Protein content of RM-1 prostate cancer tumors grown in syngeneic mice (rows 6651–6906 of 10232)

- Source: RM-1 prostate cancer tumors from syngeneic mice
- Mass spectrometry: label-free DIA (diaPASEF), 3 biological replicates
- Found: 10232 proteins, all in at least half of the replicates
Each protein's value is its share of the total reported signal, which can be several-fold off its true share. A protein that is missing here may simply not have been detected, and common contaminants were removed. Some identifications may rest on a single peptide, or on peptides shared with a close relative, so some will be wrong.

Zfyve26: 6.3 ppm; Pias1: 6.3 ppm; Il10rb: 6.2 ppm; Tgif2: 6.2 ppm; Asf1b: 6.2 ppm; Cnot6: 6.2 ppm; Taf3: 6.2 ppm; Tpmt: 6.2 ppm; Tank: 6.2 ppm; Kdelr3: 6.2 ppm; Alg13: 6.2 ppm; Ppp1r11: 6.2 ppm; Mtnd4l: 6.2 ppm; Cnnm4: 6.2 ppm; Sdk1: 6.2 ppm; Mfsd8: 6.2 ppm; Tsr3: 6.2 ppm; Apoc4: 6.2 ppm; Il1rn: 6.2 ppm; Peds1: 6.2 ppm; Mindy3: 6.2 ppm; Pigq: 6.2 ppm.
Phkb: 6.2 ppm; Rhbdd2: 6.2 ppm; Caskin2: 6.2 ppm; Bend3: 6.2 ppm; Q3TEI4 (Uncharacterized protein C15orf39 homolog): 6.2 ppm; Ckmt2: 6.2 ppm; Myoz1: 6.2 ppm; Tmem144: 6.2 ppm; Tead2: 6.2 ppm; C5ar1: 6.2 ppm; Serpina6: 6.2 ppm; Adat3: 6.2 ppm; Zc3h10: 6.2 ppm; Snx14: 6.2 ppm; Ap5m1: 6.2 ppm; Tango6: 6.2 ppm; Mtss1: 6.2 ppm; Stau2: 6.2 ppm; Cthrc1: 6.2 ppm; Cep43: 6.2 ppm; Mgat4a: 6.2 ppm; Cmtm6: 6.2 ppm.
Cd34: 6.2 ppm; Rhbdf1: 6.2 ppm; Nsl1: 6.2 ppm; Dhrs11: 6.2 ppm; Rere: 6.2 ppm; Bicra: 6.2 ppm; Pagr1a: 6.1 ppm; Ablim3: 6.1 ppm; Ankrd54: 6.1 ppm; Cdk5rap1: 6.1 ppm; Met: 6.1 ppm; Cd300ld3: 6.1 ppm; Rara: 6.1 ppm; Tubgcp4: 6.1 ppm; Ptgr1: 6.1 ppm; Aurka: 6.1 ppm; Twnk: 6.1 ppm; Wdr73: 6.1 ppm; Fkbp14: 6.1 ppm; Slc43a3: 6.1 ppm; Polr2m: 6.1 ppm; Sipa1l3: 6.1 ppm.
Pde1b: 6.1 ppm; Pde2a: 6.1 ppm; P01630 (Ig kappa chain V-II region 7S34.1): 6.1 ppm; Igsf3: 6.1 ppm; Map4k3: 6.1 ppm; Ntpcr: 6.1 ppm; Wdfy3: 6.1 ppm; Znf277: 6.1 ppm; Pan2: 6.1 ppm; Nav3: 6.1 ppm; Rtn4ip1: 6.1 ppm; Cnnm2: 6.1 ppm; Cdyl: 6.1 ppm; Tcf12: 6.1 ppm; Hnf1a: 6.1 ppm; Bin2: 6.1 ppm; Eif4ebp1: 6.1 ppm; Trub1: 6.1 ppm; Cbfa2t2: 6 ppm; Mob2: 6 ppm; Plxna3: 6 ppm; Fras1: 6 ppm.
Rgl1: 6 ppm; Creg1: 6 ppm; Ska2: 6 ppm; Mybpc2: 6 ppm; Nos3: 6 ppm; Mto1: 6 ppm; Med8: 6 ppm; Hemk1: 6 ppm; Tmem237: 6 ppm; Ap4s1: 6 ppm; Smdt1: 6 ppm; Fam234b: 6 ppm; Smarcal1: 6 ppm; Med31: 6 ppm; Dpy19l3: 6 ppm; Hpse: 6 ppm; Gimap9: 6 ppm; Igfbp3: 6 ppm; Tdp2: 6 ppm; Kdm1b: 6 ppm; Suox: 6 ppm; Hdac8: 6 ppm.
Fars2: 6 ppm; Lhfpl6: 6 ppm; Kcnn4: 6 ppm; Arf2: 6 ppm; Scai: 6 ppm; Ap5s1: 6 ppm; Eif2ak3: 6 ppm; Hmga1: 6 ppm; Rpia: 6 ppm; Prelid1: 6 ppm; Pgghg: 6 ppm; Nol3: 6 ppm; Gstm7: 6 ppm; Ephb3: 6 ppm; Mettl25b: 6 ppm; Q5XFZ0 (UPF0711 protein C18orf21 homolog): 6 ppm; Usp18: 6 ppm; Pdk2: 5.9 ppm; Kdm2b: 5.9 ppm; Slfn5: 5.9 ppm; Paat: 5.9 ppm; Rassf1: 5.9 ppm.
Ogn: 5.9 ppm; Ncoa6: 5.9 ppm; Rnf26: 5.9 ppm; Nuf2: 5.9 ppm; Slc35d1: 5.9 ppm; Snrnp25: 5.9 ppm; Cxcl10: 5.9 ppm; Klhdc2: 5.9 ppm; Zmym3: 5.9 ppm; Slc29a3: 5.9 ppm; Adgrf5: 5.9 ppm; Mast2: 5.9 ppm; Aebp2: 5.9 ppm; Msh3: 5.9 ppm; Klhl25: 5.9 ppm; Traf3ip2: 5.9 ppm; Med28: 5.9 ppm; Acd: 5.9 ppm; Plekhg3: 5.9 ppm; Cic: 5.9 ppm; Edem2: 5.9 ppm; Crot: 5.9 ppm.
Atr: 5.9 ppm; Pde4dip: 5.9 ppm; Sh2b1: 5.9 ppm; Tmc6: 5.8 ppm; Sharpin: 5.8 ppm; Slc9a1: 5.8 ppm; Wdtc1: 5.8 ppm; Gnptab: 5.8 ppm; Trip6: 5.8 ppm; Naf1: 5.8 ppm; Gpx7: 5.8 ppm; Rhd: 5.8 ppm; Tsen54: 5.8 ppm; Usp43: 5.8 ppm; Scrn3: 5.8 ppm; Tnfrsf12a: 5.8 ppm; Zbtb20: 5.8 ppm; Nr2c2: 5.8 ppm; P01638 (Ig kappa chain V-V region L6): 5.8 ppm; Entpd5: 5.8 ppm; Hycc1: 5.8 ppm; Tmem38a: 5.8 ppm.
Twsg1: 5.8 ppm; Sppl3: 5.8 ppm; Pkig: 5.8 ppm; Cenpk: 5.8 ppm; Usp38: 5.8 ppm; Tgfb3: 5.8 ppm; Ppm1d: 5.8 ppm; Ifngr1: 5.8 ppm; Blm: 5.8 ppm; Creld2: 5.8 ppm; Cramp1: 5.8 ppm; Pigo: 5.8 ppm; P18528 (Ig heavy chain V region 6.96): 5.8 ppm; Osbpl3: 5.8 ppm; Pgap2: 5.8 ppm; Rttn: 5.8 ppm; Sts: 5.8 ppm; Kmt2a: 5.7 ppm; Pithd1: 5.7 ppm; Slc25a16: 5.7 ppm; Maz: 5.7 ppm; Yap1: 5.7 ppm.
Sash1: 5.7 ppm; Gramd1b: 5.7 ppm; Otub2: 5.7 ppm; Sfn: 5.7 ppm; Col5a2: 5.7 ppm; Gfod1: 5.7 ppm; Nr2f6: 5.7 ppm; Fkbpl: 5.7 ppm; Hps5: 5.7 ppm; Dipk1a: 5.7 ppm; Sap30: 5.7 ppm; Ercc5: 5.7 ppm; Cfd: 5.7 ppm; Atpsckmt: 5.7 ppm; Zbtb33: 5.7 ppm; Gab2: 5.7 ppm; Mb21d2: 5.7 ppm; Ggt5: 5.7 ppm; Fam76a: 5.7 ppm; Cacna1s: 5.7 ppm; Vsir: 5.7 ppm; Pltp: 5.7 ppm.
Gstt3: 5.7 ppm; Stard5: 5.7 ppm; Nsmaf: 5.7 ppm; Afg1l: 5.7 ppm; Kctd20: 5.7 ppm; Egln3: 5.7 ppm; Nsmce1: 5.7 ppm; Clcn4: 5.7 ppm; Tsc1: 5.7 ppm; Abhd17a: 5.7 ppm; Xylt2: 5.7 ppm; Ncoa3: 5.6 ppm; Fbxl17: 5.6 ppm; App: 5.6 ppm; Clec2d: 5.6 ppm; Lsm10: 5.6 ppm; Mgrn1: 5.6 ppm; Rarg: 5.6 ppm; Nmnat3: 5.6 ppm; Kat6a: 5.6 ppm; Myo1a: 5.6 ppm; Elovl1: 5.6 ppm.
Cetn1: 5.6 ppm; Ing4: 5.6 ppm; Rab7b: 5.6 ppm; Zbtb7a: 5.6 ppm; Acyp2: 5.6 ppm; Tspan6: 5.6 ppm; Brca1: 5.6 ppm; Mtfr1: 5.6 ppm; Cd8b: 5.6 ppm; Snx33: 5.6 ppm; Pam: 5.6 ppm; Cebpg: 5.6 ppm; Mms22l: 5.6 ppm; Abl1: 5.6 ppm.